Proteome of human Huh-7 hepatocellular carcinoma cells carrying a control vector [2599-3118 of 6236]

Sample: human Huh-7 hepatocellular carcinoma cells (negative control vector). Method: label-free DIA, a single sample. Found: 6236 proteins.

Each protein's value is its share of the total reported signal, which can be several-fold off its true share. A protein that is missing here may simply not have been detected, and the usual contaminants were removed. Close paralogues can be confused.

• WTAP  60 ppm
• NXN  60 ppm
• SLC38A1  60 ppm
• PRPF31  60 ppm
• BOLA1  60 ppm
• PPM1F  60 ppm
• NMD3  60 ppm
• MRPS26  59 ppm
• TBL1XR1  59 ppm
• EHD4  59 ppm
• NT5DC1  59 ppm
• MPHOSPH10  59 ppm
• TOE1  59 ppm
• KCTD12  59 ppm
• HMGN5  59 ppm
• GTF3C3  59 ppm
• NECAP1  59 ppm
• CHMP3  59 ppm
• PSMB7  59 ppm
• UBR1  59 ppm
• TSPAN6  59 ppm
• GNAQ  59 ppm
• TRIR  59 ppm
• CARMIL2  59 ppm
• RBM27  59 ppm
• CUSTOS  59 ppm
• EXOSC3  59 ppm
• POLR1E  59 ppm
• BROX  59 ppm
• GLYR1  59 ppm
• NAA20  59 ppm
• PIN1  59 ppm
• SPRYD4  59 ppm
• GMPPA  59 ppm
• ICAM1  59 ppm
• PRP4K  59 ppm
• KIF2C  59 ppm
• PAAF1  59 ppm
• UBE2T  59 ppm
• NCAPG  59 ppm
• ATP6V1C1  59 ppm
• WDHD1  59 ppm
• AKAP8L  59 ppm
• COX7A2L  59 ppm
• TMEM237  58 ppm
• ANKRD17  58 ppm
• DHX37  58 ppm
• NAA25  58 ppm
• LAMC1  58 ppm
• GPD1L  58 ppm
• BLMH  58 ppm
• MIEN1  58 ppm
• DPCD  58 ppm
• RPL26L1  58 ppm
• NQO2  58 ppm
• MAP2K3  58 ppm
• CHURC1  58 ppm
• ASCC3  58 ppm
• UTP3  58 ppm
• ENOSF1  58 ppm
• IGBP1  58 ppm
• GPATCH4  58 ppm
• TERF2IP  58 ppm
• LZTFL1  58 ppm
• ETFDH  58 ppm
• STRBP  58 ppm
• ARHGEF16  58 ppm
• SEPTIN6  58 ppm
• MAVS  58 ppm
• UBL5  58 ppm
• ECI2  58 ppm
• POLR1B  58 ppm
• CRIP2  58 ppm
• DNAJC10  58 ppm
• TFIP11  58 ppm
• EEFSEC  58 ppm
• PTPN2  58 ppm
• EMC3  58 ppm
• VPS33B  57 ppm
• NEMF  57 ppm
• RBBP9  57 ppm
• SETD3  57 ppm
• JUNB  57 ppm
• FKBP5  57 ppm
• NUDT2  57 ppm
• QSOX2  57 ppm
• HRAS  57 ppm
• HPD  57 ppm
• STRN3  57 ppm
• ANAPC1  57 ppm
• DIP2B  57 ppm
• ISY1  57 ppm
• POP1  57 ppm
• LYPLA2  57 ppm
• UCK2  57 ppm
• HDHD5  57 ppm
• NOC4L  57 ppm
• EHD2  57 ppm
• FHL1  57 ppm
• UHRF1  57 ppm
• GGCX  57 ppm
• FHL3  57 ppm
• PPIH  57 ppm
• HERC4  57 ppm
• ABHD11  57 ppm
• SYMPK  57 ppm
• CASP4  57 ppm
• WASF2  57 ppm
• ITPK1  57 ppm
• PRKAA1  57 ppm
• MMS19  57 ppm
• ERI3  57 ppm
• CPOX  56 ppm
• LRSAM1  56 ppm
• RABGGTB  56 ppm
• TVP23C/TVP23B  56 ppm
• PRNP  56 ppm
• VPS53  56 ppm
• POLR2C  56 ppm
• REXO4  56 ppm
• NTMT1  56 ppm
• USP47  56 ppm
• SEC24A  56 ppm
• PUDP  56 ppm
• YIF1B  56 ppm
• ADNP  56 ppm
• MRI1  56 ppm
• NDUFS6  56 ppm
• DHX36  56 ppm
• MYCBP2  56 ppm
• TOR1B  56 ppm
• HMGCL  56 ppm
• LIG3  56 ppm
• MRPL4  56 ppm
• INTS13  56 ppm
• ITPR1  56 ppm
• TTC4  56 ppm
• ACTR1A  56 ppm
• NARS2  56 ppm
• POLR2A  56 ppm
• IFIT3  56 ppm
• RAP1GAP2  56 ppm
• VWA5A  56 ppm
• CD58  56 ppm
• SLC7A11  56 ppm
• TELO2  56 ppm
• LUZP1  56 ppm
• ZNHIT2  55 ppm
• DCAF13  55 ppm
• ACAD11  55 ppm
• MAIP1  55 ppm
• MMAB  55 ppm
• PSMD10  55 ppm
• PHAX  55 ppm
• TBCE  55 ppm
• NFIC  55 ppm
• XPNPEP3  55 ppm
• GNL2  55 ppm
• UBE2R2  55 ppm
• PSMD8  55 ppm
• NDUFA2  55 ppm
• ASAH1  55 ppm
• TM9SF4  55 ppm
• PPP3R1  55 ppm
• PDF  55 ppm
• RABEPK  55 ppm
• FLAD1  55 ppm
• PHIP  55 ppm
• RIOX2  55 ppm
• TRNT1  55 ppm
• ZMAT2  55 ppm
• GAA  55 ppm
• SLC44A1  55 ppm
• RPL37  54 ppm
• GSTZ1  54 ppm
• PLK1  54 ppm
• TACC1  54 ppm
• PCID2  54 ppm
• RPP25  54 ppm
• NUDT1  54 ppm
• KIF1B  54 ppm
• RAB31  54 ppm
• IRF3  54 ppm
• MPZL1  54 ppm
• PRPF38B  54 ppm
• ARL2BP  54 ppm
• DCK  54 ppm
• LACTB  54 ppm
• INTS3  54 ppm
• ARMT1  54 ppm
• ABCB7  54 ppm
• POM121C  54 ppm
• MAK16  54 ppm
• ORC4  54 ppm
• KANK2  54 ppm
• PHF6  54 ppm
• PSEN1  54 ppm
• RAB3IL1  54 ppm
• CMTR1  54 ppm
• UBE2A  54 ppm
• PARP2  54 ppm
• DCAF7  54 ppm
• RBMS2  53 ppm
• ERMP1  53 ppm
• SMAP2  53 ppm
• CD109  53 ppm
• ZNF428  53 ppm
• VPS4A  53 ppm
• LAMTOR3  53 ppm
• UTP6  53 ppm
• NPC2  53 ppm
• TRIM56  53 ppm
• ZC3H13  53 ppm
• GNA11  53 ppm
• ELP3  53 ppm
• HNMT  53 ppm
• HSPA14  53 ppm
• DNAJC9  53 ppm
• FCF1  53 ppm
• BCKDHA  53 ppm
• FABP3  53 ppm
• ABCC1  53 ppm
• ANO6  53 ppm
• URB1  53 ppm
• WDR46  53 ppm
• KYNU  53 ppm
• STIM1  53 ppm
• BAIAP2  53 ppm
• TAF9  53 ppm
• EXOC3  53 ppm
• IFIT5  53 ppm
• FAM3C  53 ppm
• RANBP9  53 ppm
• SLC25A19  52 ppm
• PPL  52 ppm
• DUS3L  52 ppm
• AGO3  52 ppm
• C9orf78  52 ppm
• HIKESHI  52 ppm
• TRMT5  52 ppm
• DHTKD1  52 ppm
• TOX4  52 ppm
• EML4  52 ppm
• HELLS  52 ppm
• LIG1  52 ppm
• PPOX  52 ppm
• MMTAG2  52 ppm
• GNL3L  52 ppm
• AGPAT2  52 ppm
• SPCS3  52 ppm
• KLC2  52 ppm
• NOL12  52 ppm
• ANTXR1  52 ppm
• CBX1  52 ppm
• GUK1  52 ppm
• CWF19L1  52 ppm
• TFCP2  52 ppm
• CASK  52 ppm
• DAGLB  52 ppm
• AKAP1  52 ppm
• NDFIP1  52 ppm
• METTL1  51 ppm
• WRAP53  51 ppm
• EXOC4  51 ppm
• FARP1  51 ppm
• UBL7  51 ppm
• ZNF346  51 ppm
• SERPINB8  51 ppm
• TIAL1  51 ppm
• RIPOR1  51 ppm
• CDK5RAP2  51 ppm
• PIN4  51 ppm
• SYNJ2BP  51 ppm
• PPFIA1  51 ppm
• SEC24D  51 ppm
• RPE  51 ppm
• ADA  51 ppm
• COX6A1  51 ppm
• PCCB  51 ppm
• RIOX1  51 ppm
• METTL3  51 ppm
• MOSPD2  51 ppm
• MAPK3  51 ppm
• MGLL  51 ppm
• CLASP2  51 ppm
• AATF  51 ppm
• HIP1  51 ppm
• LY6K  51 ppm
• NELFE  51 ppm
• ARHGAP18  51 ppm
• KIAA2013  51 ppm
• PROSER2  51 ppm
• PTPN12  51 ppm
• TOM1L2  51 ppm
• ARRB2  51 ppm
• NUMB  51 ppm
• SUN2  50 ppm
• BDH1  50 ppm
• SELENOH  50 ppm
• ACSF3  50 ppm
• IREB2  50 ppm
• MVK  50 ppm
• SCAMP4  50 ppm
• SLTM  50 ppm
• CHKA  50 ppm
• BCL7C  50 ppm
• BRD3  50 ppm
• SRP19  50 ppm
• HS1BP3  50 ppm
• COMMD5  50 ppm
• EIF4G3  50 ppm
• DDX20  50 ppm
• HBS1L  50 ppm
• PAM16  50 ppm
• NOTCH2  50 ppm
• HEXIM1  50 ppm
• BABAM2  50 ppm
• DNAJC17  50 ppm
• GRB2  50 ppm
• USP24  50 ppm
• ASH2L  50 ppm
• ADO  50 ppm
• RCL1  50 ppm
• CLU  50 ppm
• FNTA  50 ppm
• NFKB1  50 ppm
• DHX57  50 ppm
• USP3  49 ppm
• PKN1  49 ppm
• TBK1  49 ppm
• PEX16  49 ppm
• PAK4  49 ppm
• DPAGT1  49 ppm
• STX4  49 ppm
• ANP32E  49 ppm
• POLDIP2  49 ppm
• TCEAL4  49 ppm
• TMTC3  49 ppm
• FADS1  49 ppm
• PSME3IP1  49 ppm
• MRPL10  49 ppm
• ZC3H4  49 ppm
• ABHD16A  49 ppm
• HNRNPLL  49 ppm
• MYO6  49 ppm
• CCDC43  49 ppm
• PTPRF  49 ppm
• MRPL14  49 ppm
• ABCC3  49 ppm
• WDR26  49 ppm
• MAD2L1  49 ppm
• CHTF18  49 ppm
• SRPK2  49 ppm
• MRPL35  49 ppm
• NUBP1  49 ppm
• LPCAT3  49 ppm
• SMARCD1  49 ppm
• MARCHF5  49 ppm
• DHODH  49 ppm
• UBE2G2  49 ppm
• RDH13  49 ppm
• SMAP1  49 ppm
• MPRIP  49 ppm
• GIT2  49 ppm
• MYO18A  49 ppm
• GNPAT  49 ppm
• DERL2  49 ppm
• VEZF1  48 ppm
• GOLGA3  48 ppm
• TRIM33  48 ppm
• SIGMAR1  48 ppm
• LSM8  48 ppm
• GPN1  48 ppm
• HINT3  48 ppm
• ALDH3B1  48 ppm
• ELP2  48 ppm
• DCAF1  48 ppm
• AGO2  48 ppm
• DCTN4  48 ppm
• PATL1  48 ppm
• CNOT10  48 ppm
• ADI1  48 ppm
• UBE3C  48 ppm
• ZNF598  48 ppm
• TXNDC12  48 ppm
• RBM47  48 ppm
• RCOR1  48 ppm
• DNAJB6  48 ppm
• AGFG2  48 ppm
• PREB  48 ppm
• MRPL24  48 ppm
• YIF1A  48 ppm
• CCZ1B/CCZ1  48 ppm
• AUP1  48 ppm
• TOM1  48 ppm
• IFIT2  48 ppm
• CDC16  48 ppm
• CUL5  48 ppm
• CYB5A  48 ppm
• BRCC3  48 ppm
• TMEM65  48 ppm
• ARMC1  48 ppm
• TUBGCP3  48 ppm
• HMBS  48 ppm
• GGPS1  48 ppm
• WASL  48 ppm
• TRUB1  48 ppm
• DDX51  48 ppm
• ALG5  48 ppm
• PCYT2  47 ppm
• HSBP1  47 ppm
• TCAF1  47 ppm
• TMED4  47 ppm
• URB2  47 ppm
• FKBP15  47 ppm
• TXNDC9  47 ppm
• CLCN7  47 ppm
• BCAP29  47 ppm
• DPF2  47 ppm
• CARMIL1  47 ppm
• UTP25  47 ppm
• MORC2  47 ppm
• YKT6  47 ppm
• CHCHD1  47 ppm
• NUCB2  47 ppm
• MTPN  47 ppm
• RANBP10  47 ppm
• BRAT1  47 ppm
• ASF1A  47 ppm
• DDI2  47 ppm
• HSDL1  47 ppm
• PIK3C2B  47 ppm
• DBT  47 ppm
• SLC29A1  47 ppm
• COX15  47 ppm
• CAMK2G  47 ppm
• MTARC1  47 ppm
• INCENP  47 ppm
• UACA  47 ppm
• SERINC1  47 ppm
• AP3M1  47 ppm
• UBR5  47 ppm
• DLAT  47 ppm
• ACAP2  46 ppm
• ARHGAP17  46 ppm
• POFUT1  46 ppm
• YTHDF1  46 ppm
• MRPL16  46 ppm
• STAM  46 ppm
• NOL3  46 ppm
• PPP2R5D  46 ppm
• ORC3  46 ppm
• RRAS2  46 ppm
• ERCC2  46 ppm
• RIF1  46 ppm
• GPR107  46 ppm
• BDH2  46 ppm
• SLC4A7  46 ppm
• PTS  46 ppm
• MEA1  46 ppm
• USP15  46 ppm
• GLB1  46 ppm
• GDAP1  46 ppm
• SUCLG1  46 ppm
• COMMD3  46 ppm
• AGFG1  46 ppm
• RPS6KA1  46 ppm
• GNB4  46 ppm
• ARL1  46 ppm
• SCRN2  46 ppm
• PARVB  46 ppm
• SNAP23  46 ppm
• CDC23  46 ppm
• DNASE2  46 ppm
• DNAJC19  46 ppm
• PIGU  46 ppm
• KYAT1  46 ppm
• TRIM16  46 ppm
• MTX2  46 ppm
• POLA2  46 ppm
• MID1  46 ppm
• ITPRID2  45 ppm
• SCML2  45 ppm
• TACC2  45 ppm
• SLC12A4  45 ppm
• SELENOS  45 ppm
• EPS15  45 ppm
• BMI1  45 ppm
• PIK3C2A  45 ppm
• WASHC2A  45 ppm
• CDK16  45 ppm
• NOL11  45 ppm
• PDZD11  45 ppm
• ZNF185  45 ppm
• MRPL39  45 ppm
• CASP8  45 ppm
• COMTD1  45 ppm
• SCAMP2  45 ppm
• GTF2B  45 ppm
• MRPS35  45 ppm
• LSM4  45 ppm
• DNAJC13  45 ppm
• AARS2  45 ppm
• GALNT1  45 ppm
• DHRS7B  45 ppm
• DVL2  45 ppm
• RIOK3  45 ppm
• TMEM30A  45 ppm
• DHX33  45 ppm
• EPS8  45 ppm
• COL4A2  45 ppm
• SUGP2  45 ppm
• CCNB1  45 ppm
• PPP6R1  45 ppm
• YES1  45 ppm
• SYNM  45 ppm
• SCRN3  45 ppm
• C12orf57  45 ppm
• DCTN6  45 ppm
• APIP  45 ppm